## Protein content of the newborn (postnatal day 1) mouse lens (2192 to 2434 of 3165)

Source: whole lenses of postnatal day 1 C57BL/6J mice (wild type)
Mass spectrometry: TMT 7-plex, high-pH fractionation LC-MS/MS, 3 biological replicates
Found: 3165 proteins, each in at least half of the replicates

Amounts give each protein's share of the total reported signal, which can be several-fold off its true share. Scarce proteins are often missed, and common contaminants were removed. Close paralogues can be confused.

rank,gene name,share (ppm)
2192,Bag2,4.4
2193,Akt1s1,4.4
2194,Pdxk,4.4
2195,Nup54,4.4
2196,Lbr,4.4
2197,Cdc123,4.4
2198,Cyb5a,4.4
2199,Bud31,4.4
2200,Chmp6,4.4
2201,Pdhx,4.4
2202,Ptrh2,4.4
2203,Gc,4.4
2204,Acox1,4.3
2205,Psmg2,4.3
2206,Tollip,4.3
2207,Col4a1,4.3
2208,Clic4,4.3
2209,Bcat2,4.3
2210,Qrich1,4.3
2211,Sympk,4.3
2212,Actr1b,4.3
2213,Ythdf3,4.3
2214,Arpin,4.3
2215,Ssbp1,4.3
2216,Bysl,4.3
2217,Crot,4.2
2218,Snap29,4.2
2219,Zfand6,4.2
2220,Mpdu1,4.2
2221,Cnot9,4.2
2222,Tubg1,4.2
2223,Erc1,4.2
2224,Vps36,4.2
2225,Trmt1l,4.2
2226,Ikbip,4.2
2227,Mprip/Triobp,4.2
2228,Supt6h,4.2
2229,Cdc23,4.2
2230,Ldah,4.2
2231,Arhgef7,4.2
2232,Fam107b,4.2
2233,Rab12,4.2
2234,Pmm2,4.2
2235,Sh3bgrl,4.2
2236,Dag1,4.2
2237,Gtf2e1,4.2
2238,Gemin5,4.2
2239,Thoc2,4.1
2240,Pam16,4.1
2241,Echdc1,4.1
2242,Fip1l1,4.1
2243,Arfgef2,4.1
2244,Cnpy3,4.1
2245,Ppp4r3a/Ppp4r3b,4.1
2246,Morf4l2,4.1
2247,Dhx32,4.1
2248,Nck2,4.1
2249,Fam210b,4.1
2250,Fyco1,4.1
2251,Timm8a1,4.1
2252,Wdr37,4.1
2253,Isyna1,4.1
2254,Dpcd,4.1
2255,Mogs,4
2256,Cdc73,4
2257,Ndufs8,4
2258,Pum1,4
2259,Nxf1,4
2260,Slc25a20,4
2261,Zcchc3,4
2262,Dcaf7,4
2263,Dicer1/Dop1b/Fyco1/…,4
2264,Bpnt2,4
2265,Ccdc22,3.9
2266,Minpp1,3.9
2267,Grcc10,3.9
2268,Mtfr1l,3.9
2269,Polr2g,3.9
2270,Ubtf,3.9
2271,Ivd,3.9
2272,Acsf2,3.9
2273,Efnb2,3.9
2274,Gpsm1,3.9
2275,Glul,3.9
2276,Ints3,3.9
2277,Spon1,3.9
2278,Tbcel,3.9
2279,Rnps1,3.9
2280,Hint2,3.9
2281,Aifm1,3.9
2282,Ndufaf2,3.9
2283,Ilkap,3.8
2284,Nck1,3.8
2285,Pef1,3.8
2286,Cnrip1,3.8
2287,Dpm3,3.8
2288,Cdc42bpb,3.8
2289,Pwp1,3.8
2290,Gatd1,3.8
2291,Dmd,3.8
2292,Shmt1,3.8
2293,Cbfb,3.8
2294,Golm2,3.8
2295,Riok3,3.8
2296,Spryd4,3.8
2297,Ndufs5,3.8
2298,Bsdc1,3.8
2299,Col12a1,3.7
2300,Cpsf1,3.7
2301,Ftl1,3.7
2302,Uap1l1,3.7
2303,Rock2,3.7
2304,Stx7,3.7
2305,Adnp,3.7
2306,Preb,3.7
2307,Crbn,3.7
2308,Hpcal1,3.7
2309,Akt2,3.7
2310,Bcap29,3.7
2311,Cntf,3.7
2312,Srsf10,3.7
2313,Wfs1,3.7
2314,Arhgap12,3.7
2315,Srpra,3.7
2316,Ppp2r5e/Ppp2r5b,3.7
2317,Txnrd2/Txnrd1,3.7
2318,Akap12,3.6
2319,Nucb2,3.6
2320,Cfap20,3.6
2321,Armc8,3.6
2322,Mthfs,3.6
2323,Prkg1,3.6
2324,Stx8,3.6
2325,Zmpste24,3.6
2326,Champ1,3.6
2327,Clpx,3.6
2328,Grn,3.6
2329,Dcaf8,3.6
2330,Rab8b/Rab8a,3.6
2331,Pcbp4,3.6
2332,Wdr18,3.6
2333,Git1,3.6
2334,Capn1,3.6
2335,Clptm1,3.6
2336,Ufsp2,3.6
2337,Kpna2,3.6
2338,Cd99l2,3.5
2339,Lamtor1,3.5
2340,Amdhd2,3.5
2341,Mat2b,3.5
2342,Dop1b,3.5
2343,Fn1,3.5
2344,Polr2h,3.5
2345,Cpt1a,3.5
2346,Ndrg4,3.5
2347,Gatad2a,3.5
2348,Itpk1,3.5
2349,Prpf31,3.5
2350,Gprasp1,3.5
2351,Atg4b,3.5
2352,Gtf2f2,3.5
2353,Ttc4,3.5
2354,Rbm26,3.5
2355,Rpap3,3.5
2356,Cc2d1b,3.5
2357,Dda1,3.5
2358,Pld3,3.5
2359,Maoa,3.5
2360,Ptk7,3.5
2361,Lyar,3.5
2362,Necap2,3.5
2363,Dnajc5,3.5
2364,Rabggta,3.5
2365,Commd8,3.5
2366,Chlsn,3.4
2367,Gulp1,3.4
2368,Rbbp9,3.4
2369,Tjp2,3.4
2370,Znf207,3.4
2371,Mcts1,3.4
2372,Map1a/Map1b,3.4
2373,Crtap,3.4
2374,Arg1,3.4
2375,Arid1a,3.4
2376,Pklr,3.4
2377,Anapc2,3.4
2378,Acsl3,3.4
2379,Unc119,3.4
2380,Stam2,3.4
2381,Cwc15,3.4
2382,Rab2b,3.4
2383,Cr1l,3.3
2384,Golga2,3.3
2385,Tceal5,3.3
2386,Add3,3.3
2387,Nufip2,3.3
2388,Vat1l,3.3
2389,Cul7,3.3
2390,Ppp1r11,3.3
2391,Rabep1,3.3
2392,Slc20a2,3.2
2393,Asap2,3.2
2394,Hexa,3.2
2395,Nudt4,3.2
2396,Sdhd,3.2
2397,Fcho2,3.2
2398,Lancl2,3.2
2399,Dctpp1,3.2
2400,Nubp1,3.2
2401,Cpsf7,3.2
2402,Ssr3,3.2
2403,Vac14,3.2
2404,Cdh1,3.2
2405,Galnt1,3.2
2406,Colgalt1,3.2
2407,Smad2,3.2
2408,Pc,3.2
2409,Anxa4,3.2
2410,Acaa2,3.2
2411,Ntmt1,3.2
2412,Poglut1,3.2
2413,Hsdl1,3.2
2414,Lrrc40,3.2
2415,Mcmbp,3.2
2416,Crim1,3.2
2417,Mfn2,3.2
2418,Specc1,3.1
2419,Larp7,3.1
2420,Mrpl37,3.1
2421,Armcx2,3.1
2422,Nat10,3.1
2423,Snx9,3.1
2424,Rcc1,3.1
2425,Btbd17,3.1
2426,Scrib,3.1
2427,Elp4,3.1
2428,Trim2,3.1
2429,Sel1l,3.1
2430,Sntb1,3.1
2431,P4ha2,3.1
2432,Cdk11b,3.1
2433,Znf330,3.1
2434,Cst3,3.1